Title: CAPZA1 (F-actin-capping protein subunit alpha-1), Homo sapiens [P52907] (entries 1 to 278 of 1391)

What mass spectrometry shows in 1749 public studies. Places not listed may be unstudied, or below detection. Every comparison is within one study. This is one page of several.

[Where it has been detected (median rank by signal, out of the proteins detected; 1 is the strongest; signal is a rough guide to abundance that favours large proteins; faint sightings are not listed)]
lung microvascular endothelial cells [rank 47 of 4600 (1 study)]
cultured breast cell line [rank 87 of 6900 (1 study)]
microglia [rank 92 of 7200 (1 study)]
patient-derived tumoroids [rank 100 of 6600 (1 study)]
memory T cells [rank 100 of 5500 (1 study)]
iPSC-derived endothelial cells [rank 110 of 6700 (1 study)]
HMy2.C1R cells [rank 140 of 7700 (1 study)]
NCI-H660 cells [rank 160 of 9500 (1 study)]
OV81.2 cells [rank 140 of 7200 (1 study)]
monocyte-derived mature dendritic cells (Homo sapiens with Human alphaherpesvirus 1) [rank 110 of 3900 (1 study)]
IMR-90 cells [rank 150 of 7500 (1 study)]
monocyte-derived mature dendritic cells [rank 110 of 3900 (1 study)]
monocyte-derived mature dendritic cells (Homo sapiens with Human alphaherpesvirus 2) [rank 120 of 3900 (1 study)]
EGI-1 cells [rank 150 of 5800 (1 study)]
HUVEC-CS cells [rank 150 of 5900 (1 study)]
mature monocyte-derived dendritic cells (Homo sapiens with human herpesvirus 2) [rank 120 of 3800 (1 study)]
skin-derived mast cells [rank 130 of 4100 (1 study)]
macrophages [rank 120 of 3600 (2 studies, 89 to 150)]
iPSC-derived macrophages [rank 130 of 4500 (4 studies, 44 to 290)]
T cells [rank 120 of 3700 (7 studies, 46 to 340)]
mature monocyte-derived dendritic cells (Homo sapiens with human herpesvirus 1) [rank 120 of 3800 (1 study)]
HGEK-16 gingival keratinocytes (Homo sapiens with Aggregatibacter aphrophilus) [rank 120 of 3300 (1 study)]
CD4+ CAR-T cells [rank 150 of 5100 (1 study)]
LM3 cells [rank 160 of 5300 (1 study)]
CD8+ T cell clones [rank 120 of 2800 (1 study)]
BT-20 cells [rank 170 of 6000 (2 studies, 140 to 190)]
lymphoma cell lines [rank 210 of 9100 (1 study)]
NCH82 cells [rank 110 of 2600 (1 study)]
HSB-2 cells [rank 130 of 3300 (1 study)]
HGEK-16 gingival keratinocytes (Homo sapiens with Aggregatibacter actinomycetemcomitans) [rank 130 of 3300 (1 study)]
LOUCY cells [rank 130 of 3600 (1 study)]
CD8+ T cells [rank 100 of 2100 (5 studies, 40 to 150)]
AML blasts [rank 170 of 5800 (2 studies, 120 to 220)]
LPS141 cells [rank 180 of 6600 (1 study)]
mature monocyte-derived dendritic cells [rank 140 of 3800 (1 study)]
umbilical cord blood [rank 100 of 2200 (1 study)]
dental pulp stem cells [rank 150 of 4400 (1 study)]
HGEK-16 gingival keratinocytes (Homo sapiens with Aggregatibacter aphrophilus with Aggregatibacter actinomycetemcomitans) [rank 130 of 3300 (1 study)]
mammary xenograft tumor (Homo sapiens with Mus musculus) [rank 210 of 8100 (1 study)]
epidermis of skin equivalent [rank 140 of 3700 (1 study)]
MEG-01 cells [rank 200 of 7300 (2 studies, 150 to 250)]
naive B cells [rank 130 of 3300 (2 studies, 51 to 220)]
white blood cells [rank 110 of 2100 (2 studies, 67 to 150)]
H441 cells [rank 210 of 7600 (3 studies, 200 to 1100)]
endometrium [rank 150 of 4000 (1 study)]
aortic smooth muscle cells [rank 180 of 5300 (1 study)]
chronic lymphocytic leukemia cells [rank 150 of 3800 (3 studies, 140 to 440)]
oral squamous cell carcinoma [rank 160 of 4600 (1 study)]
naive T cells [rank 180 of 5400 (1 study)]
monocyte-derived macrophages [rank 150 of 3400 (11 studies, middle half 130 to 210)]
thymus [rank 140 of 3100 (1 study)]
meibomian gland carcinoma cells [rank 150 of 3800 (1 study)]
HMEC-1 cells [rank 150 of 3300 (1 study)]
intermediate monocytes [rank 160 of 4100 (1 study)]
HGEK-16 gingival keratinocytes [rank 140 of 3100 (1 study)]
SU-DIPGXIII cells [rank 140 of 2600 (1 study)]
vertebra [rank 200 of 5700 (1 study)]
CD8+ CAR-T cells [rank 210 of 6400 (1 study)]
gingival crevicular fluid (Homo sapiens with microbial community) [rank 130 of 2500 (1 study)]
blood neutrophils [rank 160 of 3500 (10 studies, middle half 140 to 210)]
KARPAS-45 cells [rank 160 of 3400 (1 study)]
hTERT-BJ-5ta fibroblasts [rank 130 of 2300 (1 study)]
tonsil [rank 160 of 3600 (2 studies, 140 to 180)]
HL-60 cells [rank 180 of 4600 (6 studies, 88 to 520)]
induced regulatory T cells [rank 160 of 3500 (1 study)]
iPSC-derived microglia [rank 190 of 4800 (4 studies, 130 to 270)]
peripheral blood leukocytes [rank 180 of 4100 (1 study)]
LP-1 cells [rank 250 of 8100 (1 study)]
OECM-1 cells [rank 230 of 6700 (1 study)]
CD34+ hematopoietic stem/progenitor cells [rank 230 of 7000 (1 study)]
circulating osteoprogenitor cells [rank 150 of 2900 (1 study)]
neutrophils [rank 160 of 3100 (4 studies, 77 to 210)]
ALL-SIL cells [rank 160 of 3300 (1 study)]
monocyte-derived dendritic cells [rank 130 of 2100 (1 study)]
mammary epithelial and breast cancer cell lines [rank 190 of 4300 (1 study)]
THP-1 cells [rank 190 of 4400 (20 studies, middle half 150 to 290)]
MOLT-16 cells [rank 170 of 3400 (1 study)]
B cells [rank 160 of 2900 (3 studies, 43 to 540)]
CD3+ T cells [rank 160 of 3100 (1 study)]
placenta barrier model [rank 240 of 7000 (1 study)]
SCaBER cells [rank 220 of 5400 (1 study)]
dermal microvascular endothelial cells [rank 240 of 6700 (2 studies, 150 to 330)]
regulatory T cells [rank 160 of 3100 (1 study)]
CCRF-CEM cells [rank 180 of 3600 (1 study)]
hCMEC/D3 cells [rank 220 of 5500 (2 studies, 160 to 280)]
bronchial epithelial cells (Homo sapiens with Severe acute respiratory syndrome-related coronavirus) [rank 220 of 5400 (1 study)]
NCI-H838 cells [rank 170 of 3100 (1 study)]
CD4+ T cells [rank 150 of 2700 (5 studies, 77 to 550)]
THP-1 macrophages [rank 170 of 3200 (11 studies, middle half 120 to 240)]
MD55A3 cells [rank 260 of 7700 (1 study)]
activated CD4+ T cells [rank 180 of 3400 (1 study)]
leukemic stem/progenitor cells [rank 270 of 7800 (1 study)]
BEAS-2B cells [rank 150 of 2500 (3 studies, 150 to 180)]
ARPE-19 cells [rank 250 of 6600 (2 studies, 190 to 310)]
A375R cells [rank 230 of 5600 (1 study)]
monocytes [rank 170 of 2900 (4 studies, 63 to 300)]
low-density neutrophils [rank 180 of 3200 (1 study)]
KM12SM cells [rank 250 of 6700 (1 study)]
neural stem cells [rank 280 of 8400 (2 studies, 240 to 330)]
PEER cells [rank 180 of 3400 (1 study)]
bronchial epithelial cells (Homo sapiens with Severe acute respiratory syndrome coronavirus 2) [rank 230 of 5400 (1 study)]
OVCAR-8 cells [rank 240 of 6000 (3 studies, 240 to 350)]
DU145 cells [rank 250 of 6200 (2 studies, 220 to 270)]
platelets [rank 170 of 3100 (7 studies, 59 to 730)]
NT2 cells [rank 240 of 6100 (2 studies, 170 to 320)]
P12-ICHIKAWA cells [rank 180 of 3300 (1 study)]
Jurkat cells [rank 240 of 5600 (19 studies, middle half 170 to 350)]
cardiac endothelial cells [rank 290 of 8400 (1 study)]
MOLM-13 cells [rank 220 of 4800 (4 studies, 130 to 390)]
THP-1 cells (Homo sapiens with Semliki Forest virus) [rank 220 of 4900 (1 study)]
OVCAR-3 cells [rank 280 of 7300 (3 studies, 170 to 300)]
peripheral blood leukemia cells [rank 240 of 5600 (3 studies, 150 to 270)]
SNU-387 cells [rank 260 of 6300 (2 studies, 140 to 370)]
1321N1 cells [rank 340 of 11000 (1 study)]
MFM223 and MDA-MB-231 cells [rank 270 of 6900 (1 study)]
testicular peritubular cells [rank 170 of 2600 (2 studies, 160 to 170)]
HCC1937 cells [rank 210 of 4100 (1 study)]
kidney tubules [rank 240 of 5000 (1 study)]
HPB-ALL cells [rank 190 of 3200 (1 study)]
THP-1 cells (Homo sapiens with Mycobacterium marinum) [rank 190 of 3100 (1 study)]
MDA-MB-415 cells [rank 220 of 4000 (1 study)]
cardiac fibroblasts [rank 190 of 3200 (2 studies, 140 to 250)]
keratinocytes [rank 220 of 4100 (6 studies, 150 to 400)]
KM12C cells [rank 280 of 6800 (1 study)]
ERα-CALUX cells [rank 230 of 4700 (1 study)]
conventional CD4+ T cells [rank 190 of 3000 (1 study)]
AC16 cells [rank 270 of 6500 (2 studies, 180 to 370)]
skin organoid epidermis [rank 290 of 7100 (1 study)]
pelvis [rank 250 of 5400 (1 study)]
Panc-1 cells [rank 260 of 5600 (8 studies, middle half 220 to 280)]
H1299 cells [rank 290 of 7300 (3 studies, 240 to 400)]
MV4-11 cells [rank 280 of 6300 (6 studies, 130 to 350)]
PANC-1 and stellate cell co-culture [rank 160 of 2200 (1 study)]
KBM-7 cells [rank 310 of 7500 (1 study)]
colon goblet cells [rank 290 of 6800 (1 study)]
tumor-associated macrophages [rank 240 of 4700 (2 studies, 190 to 290)]
transplanted colon organoids [rank 250 of 4700 (1 study)]
myoblasts (Homo sapiens with Zika virus) [rank 210 of 3300 (1 study)]
cholangiocytes [rank 310 of 7500 (1 study)]
dermal fibroblasts [rank 260 of 5300 (10 studies, middle half 170 to 360)]
trophectoderm-like cells [rank 340 of 8600 (1 study)]
MUTZ-3 cells [rank 230 of 4200 (1 study)]
mobilized peripheral blood CD34+ cells [rank 330 of 8300 (1 study)]
SUP-T1 cells [rank 190 of 2700 (2 studies)]
adrenal gland [rank 290 of 6300 (3 studies, 220 to 340)]
granulosa cells [rank 230 of 4000 (4 studies, 140 to 360)]
kidney tubular epithelial cells [rank 360 of 9200 (1 study)]
OPM-2 cells [rank 330 of 8100 (1 study)]
QBI-293 cells [rank 310 of 7000 (1 study)]
ECRF24 cells [rank 220 of 3300 (1 study)]
HUVEC [rank 290 of 6000 (7 studies, 100 to 660)]
SaOS-2 cells [rank 280 of 5400 (2 studies, 230 to 330)]
liver endothelial cells [rank 350 of 8400 (1 study)]
alveolar type 2 epithelial cells [rank 190 of 2600 (1 study)]
KGN cells [rank 240 of 4100 (3 studies, 160 to 300)]
A431 cells [rank 300 of 6200 (4 studies, 170 to 570)]
lung endothelial cells [rank 350 of 8500 (1 study)]
umbilical vein endothelial cells [rank 250 of 4100 (6 studies, 210 to 310)]
peripheral blood AML blasts [rank 290 of 5500 (1 study)]
SK-N-BE(2)-C cells [rank 260 of 4700 (1 study)]
KG-1a cells [rank 300 of 6000 (1 study)]
HEL cells [rank 290 of 5500 (1 study)]
PL-21 cells [rank 300 of 5700 (1 study)]
SK-MEL-2 cells [rank 320 of 6600 (1 study)]
BJ-5ta cells [rank 320 of 6400 (1 study)]
SNU-475 cells [rank 130 of 1000 (1 study)]
CD4+CCR6+ T cells [rank 280 of 5000 (1 study)]
pancreatic tumor epithelium [rank 220 of 3200 (1 study)]
stratum corneum [rank 240 of 3500 (1 study)]
Mono-Mac-6 cells [rank 310 of 6000 (1 study)]
skin fibroblasts [rank 260 of 4100 (9 studies, middle half 180 to 300)]
brain organoids (Homo sapiens with Oropouche virus) [rank 290 of 5200 (1 study)]
hematopoietic stem cells [rank 240 of 3500 (1 study)]
Flp-In 293 cells [rank 350 of 7700 (1 study)]
BT40 cells [rank 280 of 4600 (1 study)]
U-87 MG cells [rank 290 of 5200 (4 studies, 190 to 710)]
colon organoids [rank 240 of 3300 (3 studies, 220 to 540)]
myoblasts [rank 210 of 2700 (2 studies, 200 to 230)]
blood outgrowth endothelial cells [rank 380 of 8300 (1 study)]
PEO1 cells [rank 330 of 6300 (1 study)]
OCI-AML5 cells [rank 320 of 5900 (1 study)]
tumor interstitial fluid [rank 150 of 1400 (2 studies, 140 to 170)]
lung adenocarcinoma cells [rank 310 of 5600 (3 studies, 280 to 590)]
kidney endothelial cells [rank 390 of 8500 (1 study)]
HEK293 Flp-In cells [rank 390 of 8400 (1 study)]
blood platelets [rank 190 of 1900 (3 studies, 58 to 280)]
spleen [rank 240 of 3200 (1 study)]
143B cells [rank 290 of 4500 (1 study)]
colon cancer cells [rank 340 of 6100 (1 study)]
frontal lobe [rank 240 of 3000 (1 study)]
brain endothelial cells [rank 400 of 8500 (1 study)]
coronary artery smooth muscle cells [rank 260 of 3600 (2 studies, 180 to 350)]
HSC-6 cells [rank 250 of 3200 (1 study)]
HEL92.1.7 cells [rank 340 of 5800 (1 study)]
pancreatic tumor [rank 310 of 5100 (4 studies, 240 to 520)]
esophageal epithelium [rank 220 of 2500 (1 study)]
pancreatic cancer cells [rank 350 of 6300 (3 studies, 290 to 1400)]
trophectoderm stem cells [rank 240 of 3000 (1 study)]
HCA2 fibroblasts [rank 200 of 2000 (1 study)]
SW1990 cells [rank 370 of 7000 (1 study)]
U937 cells [rank 320 of 5400 (6 studies, 270 to 1100)]
OCI-AML2 cells [rank 320 of 5200 (2 studies, 260 to 390)]
Hs68 cells [rank 150 of 1200 (1 study)]
AML cells [rank 340 of 5800 (4 studies, 220 to 1200)]
T24 cells [rank 300 of 4400 (4 studies, 190 to 1100)]
HT-1080 cells [rank 320 of 5000 (5 studies, 230 to 410)]
mesenchymal stem cells [rank 310 of 4800 (4 studies, 240 to 1300)]
NB4 cells [rank 320 of 4900 (2 studies, 160 to 470)]
metastatic pancreatic ductal adenocarcinoma tumor [rank 380 of 7000 (1 study)]
H226 cells [rank 260 of 3100 (1 study)]
SK-HEP-1 cells [rank 280 of 3600 (1 study)]
bone marrow mesenchymal progenitor cells [rank 270 of 3500 (1 study)]
HK-2 cells (Homo sapiens with Severe acute respiratory syndrome coronavirus 2) [rank 300 of 4300 (1 study)]
monocytes (Homo sapiens with Zika virus) [rank 250 of 2800 (1 study)]
SCC-25 cells [rank 260 of 3300 (1 study)]
ocular surface [rank 180 of 1600 (1 study)]
CD34+ bone marrow cells [rank 300 of 4100 (1 study)]
dermal lymphatic endothelial cells [rank 320 of 4600 (1 study)]
prostate cancer cells [rank 390 of 7100 (3 studies, 240 to 870)]
NCI-H2030 cells [rank 350 of 5600 (2 studies, 310 to 400)]
lung tumor [rank 320 of 4700 (5 studies, 230 to 430)]
DAOY cells [rank 360 of 5900 (2 studies, 160 to 570)]
teratoma [rank 280 of 3400 (1 study)]
UT-7 cells [rank 360 of 5900 (1 study)]
WPMY-1 cells [rank 260 of 3100 (1 study)]
GAMG cells [rank 400 of 7000 (2 studies, 300 to 500)]
HK-2 cells [rank 320 of 4600 (2 studies, 160 to 490)]
LX-2 cells [rank 410 of 7300 (2 studies, 300 to 510)]
intestinal organoid monolayers (Homo sapiens with microbial community) [rank 380 of 6300 (1 study)]
pancreatic stellate cells [rank 250 of 2600 (2 studies, 130 to 360)]
melanoma [rank 410 of 7300 (3 studies, 230 to 460)]
peripheral blood mononuclear cells [rank 370 of 5900 (5 studies, 52 to 1400)]
KYSE-270 cells [rank 440 of 8300 (1 study)]
HPNE cells [rank 340 of 4900 (1 study)]
pluripotent stem cell-derived neurons [rank 310 of 4100 (1 study)]
HFF-1 cells [rank 330 of 4700 (4 studies, 110 to 500)]
menstrual blood-derived mesenchymal stem cells [rank 180 of 1300 (1 study)]
SK-MEL-147 cells [rank 440 of 8000 (1 study)]
SKM-1 cells [rank 380 of 6000 (1 study)]
SKOV3-IP1 cells [rank 390 of 6300 (1 study)]
naive pluripotent stem cells [rank 320 of 4300 (1 study)]
RCC4 cells [rank 390 of 6300 (1 study)]
pancreatic tumor stroma [rank 220 of 1900 (1 study)]
induced hepatocytes [rank 380 of 5900 (1 study)]
A1847 cells [rank 330 of 4400 (1 study)]
KG-1 cells [rank 390 of 6000 (1 study)]
iPSC-derived neurons [rank 410 of 6800 (6 studies, 200 to 510)]
RPTEC/TERT1 cells [rank 290 of 3300 (2 studies, 220 to 360)]
ovarian tumor [rank 430 of 7300 (3 studies, 360 to 690)]
SW620 cells [rank 360 of 5000 (6 studies, 260 to 1200)]
thrombus [rank 210 of 1800 (2 studies, 130 to 290)]
iPSC-derived myoblasts [rank 380 of 5700 (1 study)]
Kasumi-1 cells [rank 340 of 4500 (3 studies, 220 to 400)]
BeWo b30 cells [rank 320 of 4000 (1 study)]
JSQ-3 cells [rank 290 of 3300 (1 study)]
Ewing sarcoma cells [rank 430 of 7300 (1 study)]
myotubes [rank 260 of 2500 (3 studies, 210 to 400)]
hTERT RPE-1 cells [rank 430 of 7100 (3 studies, 200 to 930)]
vertebral bone marrow [rank 140 of 760 (1 study)]
WI-38 cells [rank 260 of 2500 (1 study)]
451Lu cells [rank 330 of 4000 (1 study)]
HMC3 cells [rank 470 of 8100 (2 studies, 400 to 530)]
HPAC cells [rank 260 of 2400 (3 studies, 230 to 300)]
anus [rank 260 of 2600 (1 study)]
Ramos cells [rank 350 of 4500 (5 studies, 210 to 480)]
BLM cells [rank 460 of 7700 (1 study)]
A375 cells [rank 400 of 5600 (16 studies, middle half 320 to 630)]
adipose-derived stem cells [rank 290 of 3100 (1 study)]
WM239A cells [rank 450 of 7200 (1 study)]
DLD-1 cells [rank 330 of 3800 (9 studies, middle half 320 to 460)]
colorectal adenoma [rank 380 of 5200 (2 studies)]
bronchial epithelial cells [rank 330 of 3700 (3 studies, 250 to 530)]
acute myeloid leukemia cells [rank 350 of 4300 (1 study)]
SCC61 cells [rank 310 of 3300 (1 study)]
aortic endothelial cells [rank 420 of 6100 (2 studies, 380 to 470)]
UPMM3 cells [rank 310 of 3200 (1 study)]
N/TERT keratinocytes [rank 370 of 4700 (1 study)]
SK-MEL-28 cells [rank 460 of 7000 (2 studies, 430 to 480)]